Title: WD repeat-containing protein 81 (Wdr81) in Mus musculus [Q5ND34]

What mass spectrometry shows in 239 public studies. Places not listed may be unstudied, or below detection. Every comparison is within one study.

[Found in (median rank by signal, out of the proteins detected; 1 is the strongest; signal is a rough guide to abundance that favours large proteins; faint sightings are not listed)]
  N9 microglia: no. 870 of 6300 (1 study)
  primary neurons: no. 1500 of 9200 (1 study)
  MH22a cells: no. 1300 of 6300 (1 study)
  preosteoclasts: no. 1300 of 5600 (1 study)
  cortical astrocytes: no. 1500 of 6500 (1 study)
  spinal cord macrophages: no. 1800 of 8400 (1 study)
  reticulocytes: no. 1100 of 2700 (1 study)
  B cells: no. 1800 of 6800 (2 studies, 1100 to 2500)
  Paneth cells: no. 1500 of 4600 (1 study)
  Hoxb8-derived macrophages: no. 1500 of 4300 (1 study)
  Paneth cells (Mus musculus with Salmonella enterica): no. 1500 of 4600 (1 study)
  blastocyst: no. 1600 of 5200 (2 studies, 520 to 2700)
  alveolar macrophages: no. 1600 of 4000 (1 study)
  kidney tubules: no. 1900 of 6100 (2 studies, 1900 to 2000)
  spermatocytes: no. 2100 of 7000 (1 study)
  ML-1 cells: no. 2200 of 7000 (1 study)
  lung fibroblasts: no. 2200 of 7100 (1 study)
  bone marrow-derived macrophages: no. 2100 of 6100 (9 studies, middle half 1600 to 2100)
  type II pneumocytes: no. 1100 of 1600 (1 study)
  NSC-34 cells: no. 2200 of 6300 (1 study)
  immortalized bone marrow-derived macrophages: no. 2000 of 5100 (3 studies, 2000 to 2700)
  monocytic MDSCs: no. 1300 of 1900 (1 study)
  mast cells: no. 2400 of 6600 (1 study)
  spleen B cells: no. 2300 of 5900 (2 studies, 1900 to 2700)
  podocytes: no. 2600 of 7400 (1 study)
  induced regulatory T cells: no. 1900 of 3800 (1 study)
  naive CD4+ T cells: no. 2000 of 4200 (2 studies, 1300 to 2800)
  glomeruli: no. 3200 of 9700 (1 study)
  liver endothelial cells: no. 2100 of 4100 (1 study)
  liver sinusoidal endothelial cells: no. 2700 of 6500 (1 study)
  BMA3.1A7 cells: no. 2600 of 5500 (1 study)
  macrophages: no. 2600 of 5500 (2 studies, 2400 to 2800)
  muscle stem cells: no. 2900 of 6900 (1 study)
  spermatogonia: no. 3000 of 7300 (1 study)
  BV-2 cells: no. 2800 of 6100 (4 studies, 1000 to 3900)
  brown adipose tissue: no. 2900 of 6600 (2 studies, 1800 to 4100)
  hepatocytes: no. 3100 of 7100 (2 studies, 2900 to 3200)
  IMG microglial cells: no. 3300 of 7700 (2 studies, 3200 to 3300)
  E0771 cells: no. 2900 of 6000 (1 study)
  cultured microglia: no. 3100 of 7000 (1 study)
  MutuDC cells: no. 3000 of 6400 (1 study)
  Th17 cells: no. 2900 of 6000 (1 study)
  activated B cells: no. 3300 of 7800 (2 studies, 2700 to 4000)
  cortical neurons: no. 3100 of 6500 (4 studies, 2300 to 4200)
  glomerulus: no. 3000 of 6100 (3 studies, 2800 to 5000)
  dorsal root ganglion: no. 3400 of 7900 (3 studies, 2900 to 5200)
  spleen: no. 3300 of 7400 (8 studies, middle half 2500 to 4200)
  RAW264.7 cells: no. 2800 of 5100 (4 studies, 1700 to 3200)
  striatum: no. 3300 of 7000 (2 studies, 3000 to 3700)
  AML cells: no. 3000 of 5600 (1 study)
  visceral adipose tissue: no. 3700 of 8700 (1 study)
  subcutaneous adipose tissue: no. 3200 of 6200 (2 studies, 2600 to 3800)
  lung tumor: no. 3000 of 5500 (1 study)
  brain: no. 3500 of 7400 (9 studies, middle half 3400 to 4400)
  hippocampus: no. 3200 of 6300 (8 studies, middle half 1800 to 4100)
  gonadal white adipocytes: no. 3600 of 7600 (1 study)
  liver: no. 3200 of 6000 (33 studies, middle half 2400 to 3700)
  microglia: no. 3100 of 5600 (6 studies, 1600 to 4100)
  immortalized macrophages: no. 3000 of 4900 (1 study)
  bone marrow: no. 3700 of 7600 (2 studies, 2900 to 4400)
  fibroblasts: no. 3800 of 7900 (1 study)
  dentate gyrus: no. 2900 of 4700 (1 study)
  Hepa 1-6 cells: no. 3700 of 7800 (1 study)
  thalamus: no. 4000 of 8800 (1 study)
  C2C12 cells: no. 3300 of 6100 (2 studies, 3000 to 3600)
  corpus callosum: no. 2800 of 4500 (1 study)
  lung: no. 3500 of 6600 (11 studies, middle half 2800 to 3800)
  embryonic fibroblasts: no. 3700 of 7300 (8 studies, middle half 3500 to 4100)
  epididymal white adipose tissue: no. 3500 of 6700 (2 studies, 2600 to 4400)
  cerebral cortex: no. 3700 of 7200 (3 studies, 3400 to 4800)
  spinal cord stem cell cultures: no. 3100 of 4900 (1 study)
  kidney glomerulus: no. 4200 of 8800 (1 study)
  intestine: no. 4000 of 8000 (1 study)
  pancreatic islets: no. 3800 of 7200 (4 studies, 2600 to 4300)
  mIMCD3 cells: no. 3400 of 5500 (1 study)
  liver-recruited macrophages: no. 3100 of 4600 (1 study)
  cortical neurons (Mus musculus with West Nile virus): no. 3200 of 4800 (1 study)
  kidney: no. 3600 of 6000 (11 studies, middle half 2700 to 4000)
  midbrain: no. 3300 of 5100 (1 study)
  lymph node T cells: no. 3900 of 7000 (1 study)
  hippocampal neurons: no. 4000 of 7300 (2 studies, 3900 to 4100)
  thymus: no. 4100 of 7900 (2 studies, 3500 to 4800)
  Th2 cells: no. 4000 of 7200 (2 studies, 3800 to 4100)
  CD4+ T cells: no. 4000 of 7100 (6 studies, 3300 to 5200)
  peritoneal mast cells: no. 3300 of 4700 (1 study)
  colon: no. 4000 of 6800 (2 studies, 2700 to 5200)
  γδT17 cells: no. 3700 of 6100 (1 study)
  blood myeloid cells: no. 3800 of 6000 (1 study)
  prefrontal cortex: no. 3500 of 5100 (1 study)
  retina: no. 4100 of 6700 (2 studies, 3600 to 4500)
  iKras PDAC cells: no. 3600 of 5100 (1 study)
  tenocytes: no. 4000 of 6200 (1 study)
  blood progenitor cells: no. 4600 of 8300 (1 study)
  sciatic nerve: no. 4300 of 7000 (3 studies, 2000 to 4900)
  CD8+ T cells: no. 4300 of 6900 (6 studies, 2100 to 4900)
  cancer-associated fibroblasts: no. 3800 of 5500 (1 study)
  forebrain: no. 4500 of 7600 (1 study)
  splenic red pulp macrophages: no. 4200 of 6400 (1 study)
  NIH-3T3 cells: no. 4400 of 6800 (1 study)
  mini-oocytes: no. 4100 of 6000 (1 study)
  subcutaneous white adipose tissue: no. 4100 of 6100 (3 studies, 2800 to 4400)
  B16-F10 cells: no. 4700 of 7400 (1 study)
  cytotoxic T cells: no. 4500 of 6700 (2 studies, 4400 to 4700)
  pancreatic cancer cells: no. 4700 of 7100 (1 study)
  gonadal adipose tissue: no. 4500 of 6400 (1 study)
  MIN6 cells: no. 5100 of 8300 (1 study)
  peritoneal macrophages: no. 4700 of 6800 (1 study)
  testis: no. 5400 of 8900 (2 studies, 3800 to 6900)
  round spermatids: no. 4800 of 7000 (1 study)
  colon epithelial cells: no. 5100 of 7700 (1 study)
  T cells: no. 5000 of 7400 (1 study)
  embryonic stem cells: no. 5000 of 7200 (1 study)
  thoracic aorta: no. 5300 of 7900 (1 study)

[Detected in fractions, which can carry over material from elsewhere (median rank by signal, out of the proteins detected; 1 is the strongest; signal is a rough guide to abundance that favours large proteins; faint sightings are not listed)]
  macrophages, ribosomes: no. 330 of 1400 (1 study)
  RAW264.7 cells, phagosomes: no. 480 of 2800 (1 study)
  bone marrow-derived macrophages, phagosomes: no. 540 of 2100 (1 study)
  mesothelial cells, cytosol: no. 1000 of 4200 (1 study)

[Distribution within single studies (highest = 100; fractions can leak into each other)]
  BV-2 cells 100, cultured microglia 57, microglia 15
  sciatic nerve 100, dorsal root ganglion 56, dorsal spinal cord 23, paw skin 14

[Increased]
  Myc knockout vs control [splenic follicular B cells from mice, sorted and activated in culture with anti-IgM and IL-4 for 24 h]: 1.6-fold (n=3)
  rapamycin vs no rapamycin, both with anti-IgM + anti-CD40 + IL-4 [primary B cells from mouse lymph nodes, activated in culture]: 2-fold (n=3)
  DSS colitis day 10 vs healthy [decellularized extracellular matrix of colon from mice]: 1.7-fold (n=5)
  LB100 vs control shRNA without drug, both after 3 h telomere uncapping at 37 °C [TRF2ts Trf2-/-;p53-/- mouse embryonic fibroblasts]: 1.5-fold (n=3)
  50 nM rapamycin (40 h) vs DMSO in Elp3 knockout cells [mouse EPP2 pancreatic cancer cells with doxycycline-induced Cas9]: 1.5-fold (n=5)
  96 h vs 0 h [mouse embryonic stem cell-derived gastruloids]: 1.5-fold (n=3)
  medium from Atg7 knockout adipocytes vs medium from wild type adipocytes, both on high-fat diet [medium conditioned for 24 h by gonadal white adipose tissue adipocytes from high-fat-diet-fed mice]: 2.4-fold (n=4)
  osmotic stress (sucrose 450 mosm/L, 24 h) vs control medium, both Bpgm knockdown [mouse embryonic fibroblast (MEF) cells]: 2.5-fold (n=5)
  beta-cell Vps41 knockout vs floxed control [pancreatic islets of female mice]: 1.9-fold (n=3)

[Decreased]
  LPS + IL-4 stimulation vs naive [primary B cells from mouse lymph nodes, activated in culture]: 2.3-fold (n=3)
  activated vs naive [primary B cells from mouse lymph nodes]: 1.9-fold (n=3)
  LPS and IL-4 (24 h) vs naive [CD19+ B cells sorted from lymph nodes of adult C57BL/6 mice]: 2.3-fold (n=3)
  anti-CD40 (40 h) vs naive [B cells purified from lymph nodes of adult C57BL/6 mice]: 1.8-fold (n=3)
  anti-CD40 + IL-4 (40 h) vs naive [B cells purified from lymph nodes of adult C57BL/6 mice]: 2.3-fold (n=3)
  anti-IgM (40 h) vs naive [B cells purified from lymph nodes of adult C57BL/6 mice]: 4.5-fold (n=3)
  anti-IgM + anti-CD40 (40 h) vs naive [B cells purified from lymph nodes of adult C57BL/6 mice]: 5.7-fold (n=3); this study has 2 more such comparisons
  CD3/CD28 stimulation for 48 h vs not stimulated, Foxk1 knockout [CD8+ T cells from wild-type mice]: 1.8-fold (n=4)
  wild-type C. rodentium-attached cells (6 dpi) vs uninfected [EpCAM+ colonic epithelial cells sorted from distal colon of C57BL/6 mice]: 1.9-fold (n=3)
  CRM12 C. rodentium-attached cells (6 dpi) vs uninfected [EpCAM+ colonic epithelial cells sorted from distal colon of C57BL/6 mice]: 1.7-fold (n=3)
  LPS (24 h) vs untreated, in MARCKS knockout cells [immortalized mouse macrophages with CRISPR MARCKS knockout]: 1.7-fold (n=3)
  low arginine vs normal arginine medium, both with DMSO [mouse MBEC4 brain microvascular endothelial cells]: 1.9-fold (n=3)
  low arginine vs normal arginine medium, both with GCN2iB [mouse MBEC4 brain microvascular endothelial cells]: 1.7-fold (n=3)
  postnatal day 5 vs day 2 [oocytes isolated from mouse ovaries]: 1.7-fold (n=6)
  postnatal day 15 vs day 10 [oocytes isolated from mouse ovaries]: 2-fold (n=6)
  IFN-γ activation vs resting [phagosomes isolated from RAW264.7 mouse macrophages]: 2.6-fold (n=3)
  Ube2h conditional knockout (Vav1-Cre) vs wild type [sorted blood reticulocytes of mice]: 1.5-fold (n=3)
  Maea conditional knockout (Vav1-Cre) vs wild type [sorted blood reticulocytes of mice]: 1.5-fold (n=2)
  zygotene vs leptotene spermatocytes [sorted male germ cells from mouse testis]: 2.1-fold (n=3)
  early diplotene vs late pachytene spermatocytes [sorted male germ cells from mouse testis]: 2.3-fold (n=3)

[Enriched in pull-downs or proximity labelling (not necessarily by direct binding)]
  LysoTag lysosome IP vs mock IP, wild-type VPS35 [anti-HA pull-downs from immortalized mouse embryonic fibroblasts]: 9.2-fold (n=6)
  LysoTag lysosome IP vs mock IP, VPS35 D620N [anti-HA pull-downs from immortalized mouse embryonic fibroblasts]: 16-fold (n=6)
  LysoTag lysosome IP vs mock IP [anti-HA pull-downs from homozygous VPS35 D620N knock-in mouse embryonic fibroblasts]: 11-fold (n=6)
  TMEM192-3xHA anti-HA LysoIP vs untagged background, cells expressing human APOE3 [anti-HA lysosome immunoprecipitates from mouse Neuro-2a neuroblastoma cells]: 26-fold (n=3)
  TMEM192-3xHA anti-HA LysoIP vs untagged background, cells expressing human APOE4 [anti-HA lysosome immunoprecipitates from mouse Neuro-2a neuroblastoma cells]: 62-fold (n=3)
  R4 peptide pull-down vs N4 control peptide pull-down [pull-downs with biotinylated peptides from sciatic nerve axoplasm of mice]: quantified only in R4 peptide (n=3)
  Anxa1-Cre APEX2 pull-down vs Cre-negative control, Lrrk2 G2019S vehicle [streptavidin pull-downs of APEX2-biotinylated proteins from the striatum of adult mice with Anxa1-Cre-targeted dopamine axons]: 6.1-fold (n=3)

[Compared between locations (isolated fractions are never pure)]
  dorsal spinal cord vs dorsal root ganglia [Mus musculus]: 2.3-fold lower (n=6)
  pDC vs cDC1 [Mus musculus]: 2-fold higher (n=4)
  pDC vs cDC2 [Mus musculus]: 1.8-fold higher (n=4)

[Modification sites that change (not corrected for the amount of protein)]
  S1132 and/or S1135 phosphorylation (Q5ND34): 32 °C vs 37 °C, both in 350 mOsm/l medium [quiescent primary lung fibroblasts from mice, grown to confluence in culture]: 2.5-fold higher (n=2)
  S1566 phosphorylation (Q5ND34): insulin (100 nM, 10 min) vs no insulin, in dexamethasone-treated cells [mouse 3T3-L1 adipocytes differentiated in culture]: quantified only in dex insulin (n=4)
  S1570 phosphorylation (Q5ND34): BCNU and auranofin (2 h) vs untreated, both without insulin [3T3-L1 adipocytes differentiated in culture from fibroblasts]: 1.8-fold higher (n=4)
  S1570 phosphorylation (Q5ND34): insulin stimulation vs no insulin, both untreated [3T3-L1 adipocytes differentiated in culture from fibroblasts]: 15-fold higher (n=4)
  S1570 phosphorylation (Q5ND34): insulin (100 nM, 10 min) vs no insulin, in control cells [mouse 3T3-L1 adipocytes differentiated in culture]: 14-fold higher (n=6)
  S1570 phosphorylation (Q5ND34): insulin (100 nM, 10 min) vs no insulin, in TNF-treated cells [mouse 3T3-L1 adipocytes differentiated in culture]: 11-fold higher (n=4)
  S1570 phosphorylation (Q5ND34): insulin (100 nM, 10 min) vs no insulin, in MPQ-treated cells [mouse 3T3-L1 adipocytes differentiated in culture]: 15-fold higher (n=4)
  S1570 phosphorylation (Q5ND34): insulin (100 nM, 10 min) vs no insulin, in antimycin A-treated cells [mouse 3T3-L1 adipocytes differentiated in culture]: 8.6-fold higher (n=4); this study has 2 more such comparisons
  S1570 phosphorylation (Q5ND34): JAK2 V617F vs wild-type JAK2, both untreated [mouse Ba/F3 pro-B cells expressing JAK2]: 2.6-fold higher (n=4)
  S1570 phosphorylation (Q5ND34): ruxolitinib and EPO vs EPO alone, wild-type JAK2 [mouse Ba/F3 pro-B cells expressing JAK2]: 2-fold lower (n=4)
  S1570 phosphorylation (Q5ND34): quizartinib (24 h) vs untreated [mouse Ba/F3 cells expressing FLT3-ITD with the insertion in the juxtamembrane domain]: 2.2-fold lower (n=4)
  S1570 phosphorylation (Q5ND34): quizartinib (24 h) vs untreated [mouse Ba/F3 cells expressing FLT3-ITD with the insertion in the tyrosine kinase domain]: 2.7-fold lower (n=4)
  S1570 phosphorylation (Q5ND34): pilocarpine-induced status epilepticus vs mock treatment, both 24 h after, diazepam given to both [hippocampus of adult male C57BL/6N mice]: 1.3-fold higher (n=4)
  S1570 phosphorylation (Q5ND34): p38a deletion (4-hydroxytamoxifen) vs ethanol vehicle [mouse mammary tumour cells with a conditional p38a (Mapk14) allele, SILAC-labelled cultures, phosphopeptide-enriched]: 1.8-fold higher (n=7)
  S1570 phosphorylation (Q5ND34): BVD-523 vs no inhibitor, Erk1 R84S, day 3 [mouse NIH3T3 cell clones stably expressing human Erk1]: 4-fold lower (n=3)
  S1570 phosphorylation (Q5ND34): Fgfr2 lacking exon 18 overexpression vs GFP [mouse NMuMG mammary epithelial cells stably expressing the indicated construct]: 2-fold higher (n=4)
  S1570 phosphorylation (Q5ND34): Fgfr2 lacking exon 18 vs full-length Fgfr2 [mouse NMuMG mammary epithelial cells stably expressing the indicated construct]: 1.8-fold higher (n=4)
  S302 phosphorylation (Q5ND34): TNF vs untreated, both unstimulated [mouse 3T3-L1 adipocytes differentiated in culture]: 4.8-fold lower (n=4)
  S665 phosphorylation (Q5ND34): insulin (100 nM, 10 min) vs no insulin, in control cells [mouse 3T3-L1 adipocytes differentiated in culture]: 1.5-fold lower (n=6)
  S682 phosphorylation (Q5ND34): insulin (100 nM, 10 min) vs no insulin, in MPQ-treated cells [mouse 3T3-L1 adipocytes differentiated in culture]: quantified only in MPQ insulin (n=4)